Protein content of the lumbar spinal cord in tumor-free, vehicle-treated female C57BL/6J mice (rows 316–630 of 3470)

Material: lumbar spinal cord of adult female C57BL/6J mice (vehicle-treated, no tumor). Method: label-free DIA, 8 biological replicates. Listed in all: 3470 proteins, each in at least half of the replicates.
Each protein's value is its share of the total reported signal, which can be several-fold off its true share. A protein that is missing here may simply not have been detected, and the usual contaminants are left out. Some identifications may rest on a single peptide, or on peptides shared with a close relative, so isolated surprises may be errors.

Cndp2 (Cytosolic non-specific dipeptidase): 380 ppm; Auh (Methylglutaconyl-CoA hydratase, mitochondrial): 380 ppm; Atp6v1h (V-type proton ATPase subunit H): 380 ppm; Esd (S-formylglutathione hydrolase): 380 ppm; Cox7a2 (Cytochrome c oxidase subunit 7A2, mitochondrial): 380 ppm; Rac1 (Ras-related C3 botulinum toxin substrate 1): 380 ppm; Ptpa (Serine/threonine-protein phosphatase 2A activator): 380 ppm; Aspa (Aspartoacylase): 380 ppm; Adss1 (Adenylosuccinate synthetase isozyme 1): 370 ppm; Add1 (Alpha-adducin): 370 ppm; Phyhipl (Phytanoyl-CoA hydroxylase-interacting protein-like): 370 ppm; Ndufv2 (NADH dehydrogenase [ubiquinone] flavoprotein 2, mitochondrial): 370 ppm; Psma1 (Proteasome subunit alpha type-1): 370 ppm; Acyp2 (Acylphosphatase-2): 370 ppm; Psma4 (Proteasome subunit alpha type-4): 370 ppm; Mtcl2 (Microtubule cross-linking factor 2): 370 ppm; Ndufs5 (NADH dehydrogenase [ubiquinone] iron-sulfur protein 5): 360 ppm; Adh5 (Alcohol dehydrogenase class-3): 360 ppm; Echs1 (Enoyl-CoA hydratase, mitochondrial): 360 ppm; Calr (Calreticulin): 360 ppm; Eif4a2 (Eukaryotic initiation factor 4A-II): 360 ppm; Serpinb1a (Leukocyte elastase inhibitor A): 360 ppm; Rps3 (Small ribosomal subunit protein uS3): 360 ppm; Camk2b (Calcium/calmodulin-dependent protein kinase type II subunit beta): 360 ppm; Vamp1 (Vesicle-associated membrane protein 1): 360 ppm; St13 (Hsc70-interacting protein): 350 ppm; Acp1 (Low molecular weight phosphotyrosine protein phosphatase): 350 ppm; Hsp90b1 (Endoplasmin): 350 ppm; Gcsh (Glycine cleavage system H protein, mitochondrial): 350 ppm; Cct4 (T-complex protein 1 subunit delta): 350 ppm.
Cox7c (Cytochrome c oxidase subunit 7C, mitochondrial): 350 ppm; Hnrnpu (Heterogeneous nuclear ribonucleoprotein U): 350 ppm; Snap25 (Synaptosomal-associated protein 25): 350 ppm; Omg (Oligodendrocyte-myelin glycoprotein): 340 ppm; Sh3bgrl3 (SH3 domain-binding glutamic acid-rich-like protein 3): 340 ppm; Arpc4 (Actin-related protein 2/3 complex subunit 4): 340 ppm; Fasn (Fatty acid synthase): 340 ppm; Ube2d3 (Ubiquitin-conjugating enzyme E2 D3): 340 ppm; Psma6 (Proteasome subunit alpha type-6): 340 ppm; Napb (Beta-soluble NSF attachment protein): 340 ppm; Lxn (Latexin): 340 ppm; Ahcy (Adenosylhomocysteinase): 340 ppm; Cap1 (Adenylyl cyclase-associated protein 1): 340 ppm; Etfb (Electron transfer flavoprotein subunit beta): 330 ppm; Ndufv1 (NADH dehydrogenase [ubiquinone] flavoprotein 1, mitochondrial): 330 ppm; Arpc1a (Actin-related protein 2/3 complex subunit 1A): 330 ppm; Slc27a1 (Long-chain fatty acid transport protein 1): 330 ppm; Pfkp (ATP-dependent 6-phosphofructokinase, platelet type): 330 ppm; Pik3c2g (Phosphatidylinositol 3-kinase C2 domain-containing subunit gamma): 330 ppm; Cct2 (T-complex protein 1 subunit beta): 330 ppm; Ndufs8 (NADH dehydrogenase [ubiquinone] iron-sulfur protein 8, mitochondrial): 330 ppm; Cox5b (Cytochrome c oxidase subunit 5B, mitochondrial): 330 ppm; Atp1a1 (Sodium/potassium-transporting ATPase subunit alpha-1): 330 ppm; Dnm1l (Dynamin-1-like protein): 330 ppm; Rtn3 (Reticulon-3): 330 ppm; Ncam1 (Neural cell adhesion molecule 1): 330 ppm; Dctn2 (Dynactin subunit 2): 320 ppm; Myl6 (Myosin light polypeptide 6): 320 ppm; Synj1 (Synaptojanin-1): 320 ppm; Hprt1 (Hypoxanthine-guanine phosphoribosyltransferase): 320 ppm.
Aars1 (Alanine--tRNA ligase, cytoplasmic): 320 ppm; Cotl1 (Coactosin-like protein): 320 ppm; Grhpr (Glyoxylate reductase/hydroxypyruvate reductase): 320 ppm; Nedd8 (Ubiquitin-like protein NEDD8): 320 ppm; Cops3 (COP9 signalosome complex subunit 3): 310 ppm; Acadl (Long-chain specific acyl-CoA dehydrogenase, mitochondrial): 310 ppm; Gpm6b (Neuronal membrane glycoprotein M6-b): 310 ppm; Atox1 (Copper transport protein ATOX1): 310 ppm; Capns1 (Calpain small subunit 1): 310 ppm; Smurf1 (E3 ubiquitin-protein ligase SMURF1): 310 ppm; Eef1b (Elongation factor 1-beta): 310 ppm; Aldh1a1 (Aldehyde dehydrogenase 1A1): 310 ppm; Gsn (Gelsolin): 310 ppm; Napa (Alpha-soluble NSF attachment protein): 310 ppm; Ppp1cc (Serine/threonine-protein phosphatase PP1-gamma catalytic subunit): 310 ppm; Myl12b (Myosin regulatory light chain 12B): 310 ppm; Atp5f1e (ATP synthase F(1) complex subunit epsilon, mitochondrial): 310 ppm; Fah (Fumarylacetoacetase): 310 ppm; Scrn1 (Secernin-1): 310 ppm; Hadhb (Trifunctional enzyme subunit beta, mitochondrial): 310 ppm; Tmsb4x (Thymosin beta-4): 310 ppm; Aldh1l1 (Cytosolic 10-formyltetrahydrofolate dehydrogenase): 310 ppm; Me1 (NADP-dependent malic enzyme): 300 ppm; Pdxp (Chronophin): 300 ppm; Acsbg1 (Long-chain-fatty-acid--CoA ligase ACSBG1): 300 ppm; Syngr1 (Synaptogyrin-1): 300 ppm; Sumo3 (Small ubiquitin-related modifier 3): 300 ppm; Necap1 (Adaptin ear-binding coat-associated protein 1): 300 ppm; Gsta4 (Glutathione S-transferase A4): 300 ppm; Lap3 (Cytosol aminopeptidase): 300 ppm.
Syp (Synaptophysin): 300 ppm; Wars1 (Tryptophan--tRNA ligase, cytoplasmic): 290 ppm; Actn1 (Alpha-actinin-1): 290 ppm; Ndufs3 (NADH dehydrogenase [ubiquinone] iron-sulfur protein 3, mitochondrial): 290 ppm; Ndufa10 (NADH dehydrogenase [ubiquinone] 1 alpha subcomplex subunit 10, mitochondrial): 290 ppm; Scg2 (Secretogranin-2): 290 ppm; Pcp4l1 (Purkinje cell protein 4-like protein 1): 290 ppm; Aldh6a1 (Methylmalonate-semialdehyde/malonate-semialdehyde dehydrogenase [acylating], mitochondrial): 290 ppm; Pak1 (Serine/threonine-protein kinase PAK 1): 290 ppm; Capn2 (Calpain-2 catalytic subunit): 280 ppm; Acot13 (Acyl-coenzyme A thioesterase 13): 280 ppm; Pzp (Pregnancy zone protein): 280 ppm; Rack1 (Small ribosomal subunit protein RACK1): 280 ppm; Cryab (Alpha-crystallin B chain): 280 ppm; Tpm3 (Tropomyosin alpha-3 chain): 280 ppm; Basp1 (Brain acid soluble protein 1): 280 ppm; Hsph1 (Heat shock protein 105 kDa): 280 ppm; Mpz (Myelin protein P0): 270 ppm; Cct5 (T-complex protein 1 subunit epsilon): 270 ppm; Glod4 (Glyoxalase domain-containing protein 4): 270 ppm; Txnl1 (Thioredoxin-like protein 1): 270 ppm; H1-0 (Histone H1.0): 270 ppm; Ppa1 (Inorganic pyrophosphatase): 270 ppm; Napg (Gamma-soluble NSF attachment protein): 270 ppm; Pip4k2a (Phosphatidylinositol 5-phosphate 4-kinase type-2 alpha): 260 ppm; Eci1 (Enoyl-CoA delta isomerase 1, mitochondrial): 260 ppm; Acat2 (Acetyl-CoA acetyltransferase, cytosolic): 260 ppm; Rps28 (Small ribosomal subunit protein eS28): 260 ppm; Mtap (S-methyl-5'-thioadenosine phosphorylase): 260 ppm; Prps1 (Ribose-phosphate pyrophosphokinase 1): 260 ppm.
Tcp1 (T-complex protein 1 subunit alpha): 260 ppm; Acaa2 (3-ketoacyl-CoA thiolase, mitochondrial): 260 ppm; Ppp3r1 (Calcineurin subunit B type 1): 260 ppm; Ndufs6 (NADH dehydrogenase [ubiquinone] iron-sulfur protein 6, mitochondrial): 260 ppm; Gng12 (Guanine nucleotide-binding protein G(I)/G(S)/G(O) subunit gamma-12): 260 ppm; Ces1c (Carboxylesterase 1C): 260 ppm; Rps9 (Small ribosomal subunit protein uS4): 260 ppm; P4hb (Protein disulfide-isomerase): 260 ppm; Bcat1 (Branched-chain-amino-acid aminotransferase, cytosolic): 250 ppm; Pi4ka (Phosphatidylinositol 4-kinase alpha): 250 ppm; Hadha (Trifunctional enzyme subunit alpha, mitochondrial): 250 ppm; Ndufa2 (NADH dehydrogenase [ubiquinone] 1 alpha subcomplex subunit 2): 250 ppm; H1-3 (Histone H1.3): 250 ppm; Vcan (Versican core protein): 250 ppm; Rtn4 (Reticulon-4): 250 ppm; Ndufs2 (NADH dehydrogenase [ubiquinone] iron-sulfur protein 2, mitochondrial): 250 ppm; Mt1 (Metallothionein-1): 250 ppm; Hk1 (Hexokinase-1): 250 ppm; Atp6v1c1 (V-type proton ATPase subunit C 1): 250 ppm; Vat1 (Synaptic vesicle membrane protein VAT-1 homolog): 250 ppm; Sgip1 (SH3-containing GRB2-like protein 3-interacting protein 1): 250 ppm; Pc (Pyruvate carboxylase, mitochondrial): 250 ppm; Atp5pb (ATP synthase peripheral stalk subunit b, mitochondrial): 250 ppm; Ap2s1 (AP-2 complex subunit sigma): 250 ppm; Efhd2 (EF-hand domain-containing protein D2): 250 ppm; Clic4 (Chloride intracellular channel protein 4): 240 ppm; Nsfl1c (NSFL1 cofactor p47): 240 ppm; Cmpk1 (UMP-CMP kinase): 240 ppm; Bdh1 (D-beta-hydroxybutyrate dehydrogenase, mitochondrial): 240 ppm; Rab2a (Ras-related protein Rab-2A): 240 ppm.
Rpl22 (Large ribosomal subunit protein eL22): 240 ppm; Mtatp8 (ATP synthase F(0) complex subunit 8): 240 ppm; Cul4a (Cullin-4A): 240 ppm; Nudt3 (Diphosphoinositol polyphosphate phosphohydrolase 1): 240 ppm; Sars1 (Serine--tRNA ligase, cytoplasmic): 240 ppm; Lta4h (Leukotriene A-4 hydrolase): 240 ppm; Slc32a1 (Vesicular inhibitory amino acid transporter): 240 ppm; Tnks (Poly [ADP-ribose] polymerase tankyrase-1): 240 ppm; Cct6a (T-complex protein 1 subunit zeta): 240 ppm; Uqcr10 (Cytochrome b-c1 complex subunit 9): 240 ppm; Serpinb6 (Serpin B6): 240 ppm; Rplp1 (Large ribosomal subunit protein P1): 240 ppm; Ranbp1 (Ran-specific GTPase-activating protein): 240 ppm; Bcas1 (Breast carcinoma-amplified sequence 1 homolog): 240 ppm; Vps35 (Vacuolar protein sorting-associated protein 35): 240 ppm; Cyrib (CYFIP-related Rac1 interactor B): 240 ppm; Gng3 (Guanine nucleotide-binding protein G(I)/G(S)/G(O) subunit gamma-3): 240 ppm; Mapk1 (Mitogen-activated protein kinase 1): 240 ppm; Oxct1 (Succinyl-CoA:3-ketoacid coenzyme A transferase 1, mitochondrial): 240 ppm; Tst (Thiosulfate sulfurtransferase): 240 ppm; Rplp0 (Large ribosomal subunit protein uL10): 230 ppm; Plec (Plectin): 230 ppm; Vsnl1 (Visinin-like protein 1): 230 ppm; Padi2 (Protein-arginine deiminase type-2): 230 ppm; Rab11b (Ras-related protein Rab-11B): 230 ppm; Mt3 (Metallothionein-3): 230 ppm; Psmb4 (Proteasome subunit beta type-4): 230 ppm; Pcmt1 (Protein-L-isoaspartate(D-aspartate) O-methyltransferase): 230 ppm; Ppp1r7 (Protein phosphatase 1 regulatory subunit 7): 230 ppm; Pdxk (Pyridoxal kinase): 230 ppm.
Arpc2 (Actin-related protein 2/3 complex subunit 2): 230 ppm; Hspa12b (Heat shock 70 kDa protein 12B): 230 ppm; Sh3glb2 (Endophilin-B2): 230 ppm; Dbn1 (Drebrin): 230 ppm; Pgd (6-phosphogluconate dehydrogenase, decarboxylating): 230 ppm; Rps21 (Small ribosomal subunit protein eS21): 230 ppm; Ap1b1 (AP-1 complex subunit beta-1): 230 ppm; Psmb1 (Proteasome subunit beta type-1): 230 ppm; Eml1 (Echinoderm microtubule-associated protein-like 1): 230 ppm; Nherf1 (Na(+)/H(+) exchange regulatory cofactor NHE-RF1): 220 ppm; Cct7 (T-complex protein 1 subunit eta): 220 ppm; Ube2l3 (Ubiquitin-conjugating enzyme E2 L3): 220 ppm; Serpinb1b (Leukocyte elastase inhibitor B): 220 ppm; Ola1 (Obg-like ATPase 1): 220 ppm; Rpl18 (Large ribosomal subunit protein eL18): 220 ppm; Kpnb1 (Importin subunit beta-1): 220 ppm; Eif5a (Eukaryotic translation initiation factor 5A-1): 220 ppm; Glrx (Glutaredoxin-1): 220 ppm; Ank2 (Ankyrin-2): 220 ppm; G6pdx (Glucose-6-phosphate 1-dehydrogenase X): 220 ppm; Rpl27a (Large ribosomal subunit protein uL15): 220 ppm; Atp6v1f (V-type proton ATPase subunit F): 220 ppm; Psma5 (Proteasome subunit alpha type-5): 220 ppm; Cttn (Src substrate cortactin): 220 ppm; Tom1l2 (TOM1-like protein 2): 220 ppm; Anxa2 (Annexin A2): 220 ppm; Psma3 (Proteasome subunit alpha type-3): 220 ppm; Eef1d (Elongation factor 1-delta): 220 ppm; Camk2g (Calcium/calmodulin-dependent protein kinase type II subunit gamma): 220 ppm; Hnrnpa3 (Heterogeneous nuclear ribonucleoprotein A3): 210 ppm.
Elob (Elongin-B): 210 ppm; Psmb5 (Proteasome subunit beta type-5): 210 ppm; Slc3a2 (Amino acid transporter heavy chain SLC3A2): 210 ppm; Gars1 (Glycine--tRNA ligase): 210 ppm; Ncl (Nucleolin): 210 ppm; Ckmt2 (Creatine kinase S-type, mitochondrial): 210 ppm; Rph3a (Rabphilin-3A): 210 ppm; Glrx3 (Glutaredoxin-3): 210 ppm; Adss2 (Adenylosuccinate synthetase isozyme 2): 210 ppm; Dync1li2 (Cytoplasmic dynein 1 light intermediate chain 2): 210 ppm; Dmtn (Dematin): 210 ppm; Slc25a3 (Solute carrier family 25 member 3): 210 ppm; Nars1 (Asparagine--tRNA ligase, cytoplasmic): 210 ppm; Rps18 (Small ribosomal subunit protein uS13): 210 ppm; Aldh9a1 (4-trimethylaminobutyraldehyde dehydrogenase): 210 ppm; Ivd (Isovaleryl-CoA dehydrogenase, mitochondrial): 210 ppm; Rps15a (Small ribosomal subunit protein uS8): 210 ppm; Acyp1 (Acylphosphatase-1): 210 ppm; Hnrnph1 (Heterogeneous nuclear ribonucleoprotein H): 210 ppm; Slc4a4 (Electrogenic sodium bicarbonate cotransporter 1): 210 ppm; Txnrd1 (Thioredoxin reductase 1, cytoplasmic): 210 ppm; Gpx4 (Phospholipid hydroperoxide glutathione peroxidase GPX4): 210 ppm; Ap2a2 (AP-2 complex subunit alpha-2): 210 ppm; Pitpna (Phosphatidylinositol transfer protein alpha isoform): 210 ppm; Dbnl (Drebrin-like protein): 200 ppm; Rps5 (Small ribosomal subunit protein uS7): 200 ppm; Tpt1 (Translationally-controlled tumor protein): 200 ppm; Gpx1 (Glutathione peroxidase 1): 200 ppm; Set (Protein SET): 200 ppm; Blvra (Biliverdin reductase A): 200 ppm.
Ahsa1 (Activator of 90 kDa heat shock protein ATPase homolog 1): 200 ppm; Pgls (6-phosphogluconolactonase): 200 ppm; Srsf2 (Serine/arginine-rich splicing factor 2): 200 ppm; Epb41l2 (Band 4.1-like protein 2): 200 ppm; Lcp1 (Plastin-2): 200 ppm; Rps6 (Small ribosomal subunit protein eS6): 200 ppm; Nme2 (Nucleoside diphosphate kinase B): 200 ppm; Ube2m (NEDD8-conjugating enzyme Ubc12): 200 ppm; Nfasc (Neurofascin): 200 ppm; Psmb3 (Proteasome subunit beta type-3): 200 ppm; Nptn (Neuroplastin): 200 ppm; Psma2 (Proteasome subunit alpha type-2): 200 ppm; Rpl15 (Large ribosomal subunit protein eL15): 190 ppm; Anp32a (Acidic leucine-rich nuclear phosphoprotein 32 family member A): 190 ppm; Rtn1 (Reticulon-1): 190 ppm; Nipsnap1 (Protein NipSnap homolog 1): 190 ppm; Rpl6 (Large ribosomal subunit protein eL6): 190 ppm; Rpl7a (Large ribosomal subunit protein eL8): 190 ppm; Capzb (F-actin-capping protein subunit beta): 190 ppm; Acsl6 (Long-chain-fatty-acid--CoA ligase 6): 190 ppm; Ppp1cb (Serine/threonine-protein phosphatase PP1-beta catalytic subunit): 190 ppm; Rab1a (Ras-related protein Rab-1A): 190 ppm; Snca (Alpha-synuclein): 190 ppm; Ppid (Peptidyl-prolyl cis-trans isomerase D): 190 ppm; Cgas (Cyclic GMP-AMP synthase): 190 ppm; Atic (Bifunctional purine biosynthesis protein ATIC): 190 ppm; Tbcb (Tubulin-folding cofactor B): 190 ppm; Gnaq (Guanine nucleotide-binding protein G(q) subunit alpha): 190 ppm; Cops4 (COP9 signalosome complex subunit 4): 190 ppm; Gps1 (COP9 signalosome complex subunit 1): 190 ppm.
Sri (Sorcin): 190 ppm; Ak3 (GTP:AMP phosphotransferase AK3, mitochondrial): 190 ppm; Syt1 (Synaptotagmin-1): 190 ppm; Stk39 (STE20/SPS1-related proline-alanine-rich protein kinase): 190 ppm; Add2 (Beta-adducin): 180 ppm; Ptms (Parathymosin): 180 ppm; Mapre2 (Microtubule-associated protein RP/EB family member 2): 180 ppm; Rpl30 (Large ribosomal subunit protein eL30): 180 ppm; Pabpc1 (Polyadenylate-binding protein 1): 180 ppm; Acan (Aggrecan core protein): 180 ppm; Macroh2a1 (Core histone macro-H2A.1): 180 ppm; Naxe (NAD(P)H-hydrate epimerase): 180 ppm; Ppp2r2a (Serine/threonine-protein phosphatase 2A 55 kDa regulatory subunit B alpha isoform): 180 ppm; Cspg4 (Chondroitin sulfate proteoglycan 4): 180 ppm; Rab6a (Ras-related protein Rab-6A): 180 ppm; Slc25a5 (ADP/ATP translocase 2): 180 ppm; Adk (Adenosine kinase): 180 ppm; Blvrb (Flavin reductase (NADPH)): 180 ppm; Fxyd1 (Phospholemman): 170 ppm; Aak1 (AP2-associated protein kinase 1): 170 ppm; Cab39 (Calcium-binding protein 39): 170 ppm; Cntn1 (Contactin-1): 170 ppm; Rpl4 (Large ribosomal subunit protein uL4): 170 ppm; Isoc2a (Isochorismatase domain-containing protein 2A): 170 ppm; Hsd17b10 (3-hydroxyacyl-CoA dehydrogenase type-2): 170 ppm; Hars1 (Histidine--tRNA ligase, cytoplasmic): 170 ppm; Ugp2 (UTP--glucose-1-phosphate uridylyltransferase): 170 ppm; Spr (Sepiapterin reductase): 170 ppm; Sv2a (Synaptic vesicle glycoprotein 2A): 170 ppm; Cstb (Cystatin-B): 170 ppm.
Lgi3 (Leucine-rich repeat LGI family member 3): 170 ppm; Txndc17 (Thioredoxin domain-containing protein 17): 170 ppm; Yars1 (Tyrosine--tRNA ligase, cytoplasmic): 170 ppm; Rpl14 (Large ribosomal subunit protein eL14): 170 ppm; Fkbp4 (Peptidyl-prolyl cis-trans isomerase FKBP4): 170 ppm; Hspb1 (Heat shock protein beta-1): 170 ppm; Septin8 (Septin-8): 170 ppm; Ptma (Prothymosin alpha): 170 ppm; Dync1li1 (Cytoplasmic dynein 1 light intermediate chain 1): 170 ppm; Ddb1 (DNA damage-binding protein 1): 170 ppm; Tspan2 (Tetraspanin-2): 170 ppm; Rps4x (Small ribosomal subunit protein eS4): 170 ppm; Pdcd5 (Programmed cell death protein 5): 160 ppm; Cops8 (COP9 signalosome complex subunit 8): 160 ppm; Actr3 (Actin-related protein 3): 160 ppm.